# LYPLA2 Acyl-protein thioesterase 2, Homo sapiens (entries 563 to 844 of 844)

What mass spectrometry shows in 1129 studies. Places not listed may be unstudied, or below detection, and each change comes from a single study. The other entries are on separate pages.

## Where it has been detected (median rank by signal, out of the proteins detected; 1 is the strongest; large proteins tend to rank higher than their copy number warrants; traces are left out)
cerebellum — rank 2000 of 3500 (2 studies, 1600 to 2400)
MEL202 R625G-DEG cells — rank 3000 of 7900 (1 study)
pancreatic cancer cells — rank 2800 of 7000 (2 studies, 2000 to 3600)
HEK293A cells — rank 2200 of 4400 (1 study)
colon cancer cells — rank 2600 of 6100 (1 study)
epidermis of skin equivalent — rank 2000 of 3700 (1 study)
MOLT-4 cells — rank 2500 of 5600 (2 studies, 2100 to 2900)
nasal mucosa — rank 2100 of 4000 (1 study)
SUM159PT cells — rank 2500 of 5600 (4 studies, 1200 to 2800)
RD cells (Homo sapiens with Enterovirus A71) — rank 1700 of 2600 (1 study)
right ventricle myocardium — rank 1700 of 2600 (1 study)
SK-BR-3 cells — rank 2500 of 5600 (3 studies, 1200 to 3200)
cerebral cortex — rank 2500 of 5500 (4 studies, 2300 to 3600)
subcutaneous adipose tissue — rank 2300 of 4800 (2 studies, 1900 to 2800)
CuFi-5 cells — rank 2100 of 3700 (1 study)
cartilage chondrocytes — rank 1900 of 3100 (1 study)
ileum — rank 2000 of 3500 (1 study)
A1847 cells — rank 2300 of 4400 (1 study)
placental villi (Homo sapiens with Zika virus) — rank 1900 of 3200 (1 study)
thymus — rank 1900 of 3100 (1 study)
ACHN cells — rank 2000 of 3400 (1 study)
jejunal enteroids — rank 2800 of 6700 (1 study)
oral squamous cell carcinoma — rank 2300 of 4600 (1 study)
temporal cortex — rank 2500 of 5300 (1 study)
OCI-Ly1 cells — rank 3100 of 7900 (1 study)
anus — rank 1800 of 2600 (1 study)
SQ20B cells — rank 2000 of 3200 (1 study)
KARPAS-45 cells — rank 2000 of 3400 (1 study)
skull bone marrow — rank 2300 of 4300 (1 study)
D283 Med cells — rank 3400 of 9600 (1 study)
HFF-1 cells (Homo sapiens with Human betaherpesvirus 5) — rank 2500 of 5100 (1 study)
urothelial tumoroids — rank 2200 of 3800 (1 study)
DKFZ-BT40 cells — rank 2600 of 5600 (1 study)
entorhinal cortex — rank 2400 of 4800 (1 study)
adipose-derived stem cells — rank 1900 of 3100 (1 study)
kidney tubulointerstitium — rank 2900 of 6800 (1 study)
Hs 578T cells — rank 2700 of 5800 (1 study)
femoral artery — rank 2100 of 3600 (1 study)
brown adipocytes — rank 1900 of 3100 (1 study)
high-grade glioma — rank 2400 of 4600 (1 study)
acute myeloid leukemia cells — rank 2300 of 4300 (1 study)
honeycomb cyst airway — rank 2100 of 3500 (1 study)
AML cells — rank 2700 of 5800 (4 studies, 1400 to 4000)
liver metastasis — rank 3000 of 7000 (1 study)
olfactory neuroepithelial cells — rank 1900 of 2900 (1 study)
KM12SM cells — rank 2900 of 6700 (1 study)
451Lu cells — rank 2300 of 4000 (1 study)
RCC4 cells — rank 2900 of 6300 (1 study)
jejunal mucosa — rank 2900 of 6400 (1 study)
WaGa cells (Homo sapiens with Merkel cell polyomavirus) — rank 2300 of 4200 (1 study)
testis — rank 2700 of 5700 (1 study)
A549 cells (Homo sapiens with Human adenovirus C serotype 5) — rank 2700 of 5600 (1 study)
DU145 cells — rank 2900 of 6200 (2 studies, 2500 to 3200)
craniopharyngioma — rank 2600 of 5300 (1 study)
OV231 cells — rank 3100 of 7200 (1 study)
PNT1A cells — rank 2700 of 5300 (1 study)
KURAMOCHI cells — rank 2600 of 5100 (1 study)
glioblastoma stem cells — rank 2200 of 3400 (1 study)
dorsolateral prefrontal cortex — rank 2000 of 2800 (1 study)
HPB-ALL cells — rank 2100 of 3200 (1 study)
brain — rank 2600 of 4900 (2 studies, 2500 to 2700)
valve interstitial cells — rank 3200 of 7600 (1 study)
Caki-1 cells — rank 2200 of 3400 (1 study)
NCI-H660 cells — rank 3600 of 9500 (1 study)
tumor pericytes — rank 2800 of 5600 (1 study)
iPSC-derived cardiomyocyte differentiation culture — rank 2500 of 4400 (1 study)
retinal pigment epithelium — rank 3200 of 7100 (1 study)
substantia nigra — rank 2600 of 5000 (2 studies, 2100 to 3200)
cytotrophoblast progenitor cells — rank 2000 of 2900 (1 study)
SW1990 cells — rank 3100 of 7000 (1 study)
RERF-LC-KJ cells — rank 2100 of 3300 (1 study)
motor cortex — rank 2100 of 3000 (1 study)
KCNR cells — rank 3500 of 8700 (1 study)
placental villi — rank 2200 of 3200 (1 study)
UM-UC-3 cells — rank 2700 of 5200 (1 study)
temporal lobe — rank 2300 of 3800 (1 study)
KYSE-270 cells — rank 3500 of 8300 (1 study)
prostate cancer organoids — rank 3200 of 7100 (1 study)
BT-20 cells — rank 3000 of 6000 (2 studies, 1500 to 4400)
WPMY-1 cells — rank 2100 of 3100 (1 study)
Tig120 fibroblasts — rank 2300 of 3500 (1 study)
DKFZ-BT66 cells — rank 2900 of 5700 (1 study)
IMR-32 cells — rank 2200 of 3200 (1 study)
pelvis — rank 2900 of 5400 (1 study)
OMM2.5 cells — rank 2300 of 3400 (1 study)
liver sinusoidal endothelial cells — rank 3300 of 6800 (1 study)
N/TERT-1 keratinocytes — rank 3300 of 6900 (1 study)
prefrontal cortex — rank 3700 of 8500 (1 study)
GP2d cells — rank 3200 of 6200 (1 study)
Mast97 cells — rank 3800 of 8700 (1 study)
right atrial appendage — rank 2600 of 3900 (1 study)
T-REx-293 cells — rank 3400 of 7100 (2 studies, 2700 to 4200)
LNCaP cells — rank 3400 of 6600 (3 studies, 2000 to 3700)
adrenal gland — rank 3300 of 6300 (3 studies, 2300 to 4200)
OVSAHO cells — rank 3000 of 5000 (1 study)
LX-2 cells — rank 3600 of 7300 (2 studies, 2200 to 5100)
JHOC-5 cells — rank 3600 of 6900 (2 studies, 3500 to 3600)
heart — rank 2800 of 4200 (3 studies, 1100 to 3100)
MAST109 cells — rank 4000 of 8700 (1 study)
skull — rank 3100 of 5100 (1 study)
SU.86.86 cells — rank 3900 of 7900 (1 study)
frontal cortex — rank 2800 of 4100 (3 studies, 1500 to 4100)
fibroblasts (Homo sapiens with Human betaherpesvirus 5) — rank 3600 of 6900 (1 study)
KM12 cells — rank 3300 of 5500 (2 studies, 2900 to 3600)
Ewing sarcoma xenograft tumors (Homo sapiens with Mus musculus) — rank 3300 of 5600 (1 study)
MDA-MB-231-LM2 cells — rank 3300 of 5600 (1 study)
mammary xenograft tumor (Homo sapiens with Mus musculus) — rank 4000 of 8100 (1 study)
EA.hy926 cells — rank 4000 of 7900 (2 studies, 2700 to 5300)
ERα-CALUX cells — rank 3200 of 4700 (1 study)
trophectoderm-like cells — rank 4400 of 8600 (1 study)
HMC3 cells — rank 4200 of 8100 (2 studies, 3600 to 4900)
peripheral blood mononuclear cells — rank 3800 of 6300 (3 studies, 930 to 4000)
fibroblasts (Homo sapiens with Murine respirovirus) — rank 4100 of 7300 (1 study)
cultured breast cell line — rank 4000 of 6900 (1 study)
A549 cells (Homo sapiens with Simian adenovirus Y25 with Severe acute respiratory syndrome coronavirus 2) — rank 3900 of 6400 (1 study)
PSN1 cells — rank 4900 of 8900 (1 study)
HCCLM3 cells — rank 4000 of 5800 (1 study)
metastatic pancreatic ductal adenocarcinoma tumor — rank 4400 of 7000 (1 study)
TIG-3 cells — rank 4600 of 6700 (1 study)
synovial membrane — rank 4800 of 7000 (1 study)

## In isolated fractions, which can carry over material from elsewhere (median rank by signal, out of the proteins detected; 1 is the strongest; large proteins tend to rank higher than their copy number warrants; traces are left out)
NBL-S cells, plasma membrane — rank 330 of 4800 (1 study)
IMR-90 cells, insoluble fraction — rank 780 of 7300 (1 study)
NLF cells, plasma membrane — rank 610 of 4300 (1 study)
SH-SY5Y cells, plasma membrane — rank 640 of 4600 (1 study)
iPSC-derived cortical neurons, insoluble fraction — rank 540 of 3200 (1 study)
NB-EBC1 cells, plasma membrane — rank 720 of 5000 (1 study)
NGP cells, plasma membrane — rank 830 of 5500 (1 study)
naive pluripotent stem cells, chromatin — rank 850 of 5600 (1 study)
Expi293F cells, extracellular vesicles — rank 630 of 2900 (1 study)
MIHA cells, extracellular vesicles — rank 530 of 1800 (1 study)
Caco-2 cells, culture medium — rank 580 of 2000 (1 study)
HCT116 cells, cytoplasm — rank 820 of 3200 (1 study)
nasal epithelial cells, mucus — rank 960 of 4000 (1 study)
SK-N-AS cells, plasma membrane — rank 1000 of 4400 (1 study)
bronchial epithelial cells, mucus — rank 980 of 4000 (1 study)
HCT116 cells, membranes — rank 970 of 3800 (1 study)
HUVEC, culture medium — rank 890 of 3100 (1 study)
amniotic fluid, extracellular vesicles — rank 1000 of 4100 (2 studies, 910 to 1200)
K562 cells, NP-40-soluble fraction — rank 1200 of 5400 (1 study)
HEK293 cells, cytosol — rank 980 of 3500 (1 study)
neuroblastoma xenograft, plasma membrane — rank 1100 of 4400 (1 study)
IMR-5 cells, plasma membrane — rank 1100 of 4500 (1 study)
metastatic melanoma tissue, extracellular vesicles — rank 1400 of 6000 (1 study)
SK-N-BE(2)-C cells, plasma membrane — rank 1200 of 4900 (1 study)
BLaER1 cells, chromatin — rank 1300 of 4800 (1 study)
engineered vascular tissue, soluble extract — rank 2000 of 8100 (1 study)

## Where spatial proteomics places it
cytosol — U2OS cells, HEK293 cells, SGBS adipocytes, SGBS preadipocytes, THP-1 cells, iPSC-CMs, A549 cells

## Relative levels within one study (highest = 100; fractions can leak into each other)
haematopoietic and lymphoid cancer cell lines 100, autonomic ganglia cancer cell lines 68, stomach cancer cell lines 55, large intestine cancer cell lines 54, down to soft tissue cancer cell lines 28
HCC70 cells 100, SK-BR-3 cells 86, HCC1954 cells 79, HCC1187 cells 76, down to HCC1569 cells 57
induced pluripotent stem cells 100, embryoid bodies 95, foreskin fibroblasts 56
HT-29 cells 100, induced pluripotent stem cells 89, RKO cells 56
embryoid bodies 100, embryonic stem cells 75, foreskin fibroblasts 58
HEL92.1.7 cells 100, MM1 cells 66, SD-1 cells 62, OCI-AML3 cells 61, down to SET-2 cells 27
A375 cells 100, G-361 cells 67, SK-MEL-3 cells 46, SH-4 cells 41, down to RPMI-7951 cells 29
TT cells 100, COR-L24 cells 59, KYSE-270 cells 45, SU.86.86 cells 32
2102Ep cells 100, embryonic stem cells 84, foreskin fibroblasts 42
SK-N-AS cells 100, CAL-33 cells 93, Jurkat cells 43, HEK293T cells 39
Hep3B cells 100, HuH-6 cells 82, Huh7 cells 71, SNU-182 cells 65, down to PH5CH hepatocytes 20
SK-MEL-2 cells 100, A431 cells 77, K562 cells 70, NCI-H2030 cells 68, down to NCI-H1975 cells 26
Panc 10.05 cells 100, HPAC cells 71, PANC-1 cells 42, AsPC-1 cells 42, down to MIA PaCa-2 cells 30
Hep3B cells 100, Huh-6 cells 82, Huh7 cells 71, SNU-182 cells 65, down to PH5CM-LTb1 cells 16
GIN8 cells membranes 100, astrocytes membranes 67, GIN28 cells membranes 55, GIN31 cells membranes 31
fractions of neural stem cells: cytosol 100, whole 69, nucleus 27

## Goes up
human 143B osteosarcoma cells | ZDHHC9 knockdown vs control shRNA | 1.9x (n=3)
human 22Rv1 prostate cancer cells | PeS-9 (4 µM, 48 h) vs DMSO vehicle | 1.8x (n=3)
human A549 lung carcinoma cells | PRDX6 knockdown vs control siRNA | 1.5x (n=3)
human A549 lung carcinoma cells | PRDX6 knockdown vs control siRNA, both with 4 Gy ionizing radiation | 1.5x (n=3)
human A673 Ewing sarcoma cells | 3D culture vs 2D adherent culture, control shGFP cells | 1.4x (n=3)
surgically resected breast tissue from patients with triple-negative breast cancer | triple-negative breast tumor vs matched adjacent non-tumor tissue | 2x (n=9)
human Calu-3 cells | SARS-CoV-2 infection (24 h) vs mock | 1.7x (n=3)
chronically stimulated human primary CD8+ T cells expanded in culture | TWS119 (7 µmol/L) vs DMSO | 1.7x (n=3)
cortical neurons differentiated from human induced pluripotent stem cells vs neural progenitor cells differentiated from human induced pluripotent stem cells | neurons vs neural progenitor cells | 3.8x (n=6)
embryoid bodies differentiated from human HS980 embryonic stem cells vs human HS980 embryonic stem cells | embryoid body differentiation vs undifferentiated stem cells | 1.3x (n=3)
esophageal biopsies from humans | Barrett's esophagus vs normal esophagus | 2.7x (n=5)
human EW-3 Ewing sarcoma cells with doxycycline-inducible EWSR1-ERG shRNA | doxycycline-induced EWSR1-ERG knockdown vs untreated | 1.7x (n=3)
human HCC827 lung adenocarcinoma cells | gefitinib-resistant HCC827/GR vs parental HCC827 | 1.8x (n=3)
human embryonic stem cell-derived skeletal muscle myotubes (GENEA016 line) differentiated in culture | testosterone, follistatin and myokine cocktail combined vs untreated | 1.5x (n=3)
human HT29 colorectal cancer cells | PHD2 and GSTP1 double knockout vs control | 1.6x (n=3)
human hTERT RPE-1 retinal pigment epithelial cells | ionizing radiation-induced senescence vs proliferating cells | 1.8x (n=4)
human Huh7 hepatoma cells | SARS-CoV infection (48 h) vs mock | 1.4x (n=3)
proliferative early-passage human IMR90 lung fibroblasts | Inflachromene (5 days) vs untreated | 2.4x (n=3)
human hiPSC-derived Ngn2-induced neurons vs human hiPSCs | Ngn2-induced neurons (18 days) vs hiPSCs | 2.3x (n=2)
day-12 induced neurons derived from human H9 embryonic stem cells | FAM134A/B/C, TEX264 and CCPG1 quintuple knockout vs wild type | 1.4x (n=3)
human iPSC-derived NGN2-induced glial-free excitatory neurons (igNeurons) differentiated from iPSCs | 9 days of differentiation vs undifferentiated iPSCs | 1.7x (n=3)
human iPSC-derived cells carrying doxycycline-inducible NGN2, cultured feeder-free | day 7 of neuronal induction vs undifferentiated iPSCs | 1.9x (n=3)
human iPSC-derived cells carrying doxycycline-inducible NGN2, cultured feeder-free | day 14 of neuronal induction vs undifferentiated iPSCs | 1.9x (n=3)
human induced pluripotent stem cells 201B7 vs human dermal fibroblasts HDF1388 in culture | iPSC 201B7 vs parental dermal fibroblasts | 4x (n=3)
human KOLF2.1J iPSCs differentiated into neurons in culture | day 10 of neuronal differentiation vs undifferentiated iPSCs | 3.4x (n=5)
human KOLF2.1J iPSCs differentiated into neurons in culture | day 14 of neuronal differentiation vs undifferentiated iPSCs | 2.7x (n=5)
human KOLF2.1J iPSCs differentiated into neurons in culture | day 21 of neuronal differentiation vs undifferentiated iPSCs | 4x (n=5)
human KOLF2.1J iPSCs differentiated into neurons in culture | day 28 of neuronal differentiation vs undifferentiated iPSCs | 4.3x (n=5)
human NGN3-inducible iPSC-derived neurons (NGN3m line) differentiated in culture | day 1 vs day 0 of doxycycline-induced NGN3 differentiation | 1.5x (n=3)
human NGN3-inducible iPSC-derived neurons (NGN3m line) differentiated in culture | day 3 vs day 0 of doxycycline-induced NGN3 differentiation | 1.7x (n=3)
human jejunal enteroids derived from adult stem cells | apical-out suspension culture vs Matrigel culture, both in differentiation medium for 6 days | 1.6x (n=4)
human K029A melanoma cells | chronic BRAF-inhibitor resistant vs parental, both DMSO-treated | 1.5x (n=3)
human K562 cells with SNORD127 gene inactivated | PMA vs untreated, in SNORD127-inactivated cells | 2.6x (n=3)
human K562 cells with SNORD98 gene inactivated | PMA vs untreated, in SNORD98-inactivated cells | 1.6x (n=4)
human LNCaP cells grown in charcoal-stripped serum medium | 10 nM R1881 vs ethanol vehicle | 1.8x (n=3)
human LUHMES cells differentiated towards neurons in culture | day 15 of differentiation vs day 0, wild type | 3.6x (n=3)
monocyte-derived myeloid cells from healthy human blood donors vs monocytes from healthy human blood donors | M2 macrophages vs monocytes | 2.5x (n=3)
human MCF-7 breast cancer cells | FGF2 (24 h) vs control | 1.6x (n=3)
human MDA-MB-231 breast cancer cells | palbociclib (7 days) vs DMSO, in serum-containing medium | 1.5x (n=2)
human MDA-MB-231 breast cancer cells | palbociclib (7 days) vs DMSO, serum-free medium for the last 24 h | 1.6x (n=3)
serum-free culture medium of human MDA-MB-231 breast cancer cells | palbociclib (7 days) vs DMSO | 1.4x (n=3)
human MO3.13 oligodendroglial cell line | PMA (96 h) vs untreated | 2x (n=3)
human RPE1 cells arrested in G1 with palbociclib | palbociclib 6 days vs 2 days | 1.5x (n=3)
human RPE1 cells arrested in G1 with palbociclib | palbociclib alone (enlarged) vs palbociclib plus Torin1 for 6 days | 1.5x (n=3)
human RPE1 cells arrested in G1 with palbociclib | enlarged cells vs contact-inhibited cells, both in palbociclib for 6 days | 1.3x (n=3)
human SH-SY5Y neuroblastoma cells | differentiated vs undifferentiated, wild type | 1.6x (n=3)
human SH-SY5Y neuroblastoma cells | differentiation for 10 days vs undifferentiated, wild type | 1.9x (n=3)
human WaGa Merkel cell carcinoma cells | TA shRNA knockdown vs wild type (10 days) | 1.6x (n=3)

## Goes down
human 22Rv1 prostate cancer cells vs human RWPE-1 benign prostate epithelial cells | 22Rv1 prostate cancer cells vs benign RWPE-1 cells, both in MEM | 1.7x (n=3)
human A1847 ovarian cancer cells | dBET6-resistant vs parental | 2.6x (n=4)
human A1847 ovarian cancer cells | thalidomide-degrader-resistant vs parental | 1.8x (n=4)
extracellular vesicles isolated from human amniotic fluid | term vs second trimester gestation | 2.2x (n=6)
human cerebral organoids derived from stem cells | day 25 vs day 0 of differentiation | 1.4x (n=4)
human cerebral organoids derived from stem cells | day 43 vs day 0 of differentiation | 1.5x (n=4)
human cerebral organoids derived from stem cells | day 120 vs day 0 of differentiation | 1.3x (n=4)
frontal cortex tissue homogenates from human donors | cerebral amyloid angiopathy vs non-demented controls (Braak 0-3) | 1.6x (n=5)
human HEK293 cells | formalin fixation vs fresh-frozen, 120 min heat incubation | quantified only in fresh 120 min (n=4)
human FreeStyle 293-F (HEK293) suspension cells | AAV5 triple transfection (72 h) vs mock transfection | 1.7x (n=3)
human HEK293 cells | MRPS27 knockout vs wild type | 1.9x (n=4)
human HT-1080 fibrosarcoma cells | miR-940 overexpression vs control pre-miR transfection | 1.8x (n=4)
H9 human embryonic stem cells differentiating into induced neurons by NGN2 induction | day 2 vs day 0 of neuronal differentiation | 1.3x (n=2)
H9 human embryonic stem cells differentiating into induced neurons by NGN2 induction | day 6 vs day 0 of neuronal differentiation | 1.5x (n=2)
human iPSC-derived cardiomyocytes | day 60 vs day 5 of maturation, cTnC D65A mutant | 1.6x (n=3)
human Ff-I01 iPSCs differentiated into hepatocyte-like cells in 2D culture | day 17 of differentiation vs day 0 iPSCs | 1.6x (n=2)
human LNCaP prostate cancer cells vs human RWPE-1 benign prostate epithelial cells | LNCaP prostate cancer cells vs benign RWPE-1 cells, both in MEM | 2x (n=3)
surface proteins of human monocyte-derived macrophages differentiated in culture from CD14+ blood monocytes | interferon gamma (M1 polarisation) vs M-CSF-only control | 2.6x (n=2)
surface proteins of human monocyte-derived macrophages differentiated in culture from CD14+ blood monocytes | interleukin-4 (M2a polarisation) vs M-CSF-only control | 2.1x (n=2)
hSYN1::dTomato-positive cells FACS-sorted from telencephalic organoids grown from human H9 dual reporter stem cells | day 120 vs day 40 in hSYN1::dTomato+ neurons | 1.8x (n=3)
human U-2 OS osteosarcoma cells | CPSF6 knockdown vs non-silencing control, both at 39 °C | 1.6x (n=4)
culture supernatant of human U937 cells | TNF plus Smac mimetic plus IDN-6556 (7 h) vs untreated | 2x (n=4)

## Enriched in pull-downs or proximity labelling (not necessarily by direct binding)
streptavidin pull-downs from human 16HBE bronchial epithelial cells | CAR-BirA BioID vs control construct | 11x (n=4)
streptavidin pull-downs from human A2780 ovarian cancer cells expressing mycBirA* | mycBirA*-Rab11a vs mycBirA* alone | 3.2x (n=4)
streptavidin pull-downs from human A2780 ovarian cancer cells expressing mycBirA* | mycBirA*-Rab25 vs mycBirA* alone | 2.4x (n=4)
streptavidin pull-downs from sucrose-gradient fractions of human cells expressing MyrPalm-BirA* | biotin vs no biotin in MyrPalm-BirA* cells | quantified only in MyrPalm plus biotin (n=3)
streptavidin pull-downs from sucrose-gradient fractions of human cells expressing MyrPalm-BirA* vs streptavidin pull-downs from sucrose-gradient fractions of human cells expressing BirA* | MyrPalm-BirA* with biotin vs non-targeted BirA* | quantified only in MyrPalm plus biotin (n=2)
streptavidin pull-downs of biotinylated proteins from human cells expressing TurboID constructs | TurboID-KCNK3 pull-down vs YFP or empty-vector control | quantified only in TurboID-KCNK3 (n=4)
streptavidin pull-downs of biotinylated proteins from human cells with doxycycline-inducible TurboID fusions | RAF1-TurboID vs GFP-TurboID, both in full medium | 4.8x (n=3)
streptavidin pull-downs of biotinylated proteins from human cells with doxycycline-inducible TurboID fusions | RAF1-TurboID vs GFP-TurboID, both serum starved for 20 h | 5.5x (n=3)
streptavidin pull-downs of biotinylated proteins from human cells with doxycycline-inducible TurboID fusions | RAF1-TurboID vs GFP-TurboID, both amino acid starved for 30 min | 3.3x (n=3)
streptavidin pull-downs of biotinylated proteins from human HCT116 cells expressing endogenous miniTurbo fusions | TOM20-miniTurbo BioID vs CPT1A-miniTurbo BioID control | 3.7x (n=2)
streptavidin pull-downs of biotinylated proteins from human HEK293 Flp-In T-REx cells carrying BirA*-FLAG-HDLBP | BirA*-FLAG-HDLBP induced (doxycycline) vs uninduced, both with biotin | quantified only in HDLBP BioID (n=2)
streptavidin pull-downs of biotinylated proteins from human HEK293 cells | TurboID-CFTR WT pull-down vs non-transfected cells | quantified only in TurboID-CFTR WT (n=4)
streptavidin pull-downs of biotinylated proteins from human Flp-In T-REx HEK293 cells | TurboID-SCAPER pull-down vs untagged cells, both with combretastatin A4 | 41x (n=2)
APEX2 proximity-labelling streptavidin pull-downs from human HEK293 Flp-In T-REx cells | APEX2-ULK1 vs APEX2 alone, both with FIP200 siRNA | 2.8x (n=3)
streptavidin pull-downs of biotinylated proteins from human HEK293 DPP9 knockout Flp-In T-REx cells | HA-miniTurboID-DPP9 S730A pull-down vs cells without bait, both with thapsigargin | quantified only in mTB-DPP9 S730A bait (n=2)
streptavidin pull-downs of biotinylated proteins from human HEK-293T cells transduced with lentiviral constructs | TurboID::SQSTM1 pull-down vs TurboID alone | 12x (n=4)
streptavidin pull-downs of biotinylated proteins from human Jurkat T cells | Kv1.3-TurboID fusion pull-down vs non-TurboID control pull-down | quantified only in Kv1.3-TurboID (n=3)
streptavidin pull-downs of biotin-labelled proteins from MALT1-knockout Jurkat cells reconstituted with UltraID constructs | UltraID-MALT1 wild type vs UltraID-P2A-MALT1 control | 14x (n=3)
BioID streptavidin pull-downs from human LN229 glioblastoma cells | AXL-BirA-HA pull-down vs BirA-HA alone, both not stimulated | 7.9x (n=3)
streptavidin pull-downs of biotinylated proteins from human MCF-10A breast epithelial cells stably expressing BioID fusions | NEK5-BioID pull-down vs empty-vector BioID | quantified only in NEK5-BioID (n=3)
RIME pull-downs from human MCF-7 cells | TRIM24 pull-down vs IgG | quantified only in MCF-7 TRIM24 (n=4)
RIME pull-downs from human MCF-7 cells | ERα pull-down vs IgG, both DMSO-treated | quantified only in ER DMSO (n=4)
RIME pull-downs from human MCF-7 cells | ERα pull-down vs IgG, both dTRIM24-treated | quantified only in ER dTRIM24 (n=4)
streptavidin pull-downs from human NB4 promyelocytic leukemia cells differentiated with ATRA for 7 days | BirA-KINDLIN3 vs wild type, both with biotin | quantified only in BirA-KINDLIN3 + biotin (n=3)
StcE E447D mucin pull-downs from human OVCAR-3 ovarian cancer cell lysate vs human OVCAR-3 ovarian cancer cell lysate | StcE E447D pull-down vs unenriched lysate | 16x (n=3)
streptavidin pull-downs from human RPMI8226 cells expressing TurboID-CSN5 | TurboID-CSN5 with biotin vs without biotin | 2.2x (n=3)

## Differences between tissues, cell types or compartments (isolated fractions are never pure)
Homo sapiens | embryonal carcinoma cells vs foreskin fibroblasts | 2.5x higher (n=3)
Homo sapiens CD4+ T cells | nucleus vs cytosol, resting cells | 3.4x lower (n=3)
Homo sapiens CD4+ T cells | membrane/organelle fraction vs cytosol, resting cells | 3.5x lower (n=3)
Homo sapiens | embryonic stem cells vs foreskin fibroblasts | 2x higher (n=3)
laser-microdissected epithelial cells from human fallopian tube lesions and high-grade serous carcinoma | FOXJ1-positive vs FOXJ1-negative epithelium | 2.1x lower (n=25)
Homo sapiens | fibroblasts vs iPSCs | 1.8x lower (n=3)
Homo sapiens | foreskin fibroblasts vs H9 embryonic stem cells | 1.4x lower (n=3)
Homo sapiens | foreskin fibroblasts vs HS980 embryonic stem cells | 1.3x lower (n=3)
Homo sapiens foreskin fibroblasts | nuclear vs cytoplasmic fraction, mock-infected | 3.5x lower (n=3)
Homo sapiens | immortalized HCMEC/D3 cells vs primary HBMVEC | 1.7x lower (n=3)
Homo sapiens | HepG2 cells vs PH5CH hepatocytes | 2.8x higher (n=3)
Homo sapiens | Huh-7 Lunet hepatoma cells vs HEK293 cells | 2.2x higher (n=4)
Homo sapiens | KURAMOCHI vs NIHOVCAR3 cells | 2.8x higher (n=6)
Homo sapiens | KURAMOCHI vs CAOV3 cells | 1.9x higher (n=6)
human neural stem cells | nucleus vs whole cell input | 2.5x lower (n=4)
human neural stem cells | nucleus vs cytosol | 3.7x lower (n=4)
Homo sapiens | hSYN1::dTomato+ neurons vs SOX2::EGFP+ progenitors at day 40 | 1.5x higher (n=3)
Homo sapiens | hSYN1::dTomato+ neurons vs SOX2::EGFP+ progenitors at day 60 | 1.4x higher (n=3)
Homo sapiens | hSYN1::dTomato+ neurons vs SOX2::EGFP+ progenitors at day 90 | 1.4x higher (n=3)
Homo sapiens | RKO cells vs iPSCs | 1.6x lower (n=3)
human SW620 colorectal cancer cells | small membrane-bound remnants vs cell lysate | 1.9x higher (n=3)

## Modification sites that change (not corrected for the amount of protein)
K190 acetylation (O95372): human HAP1 cells | HDAC3 knockout with catalytically inactive HDAC3 vs wild type | 1.7x lower (n=3)
K53 acetylation (O95372): human HAP1 cells | HDAC3 knockout with catalytically inactive HDAC3 vs wild type | 1.6x lower (n=3)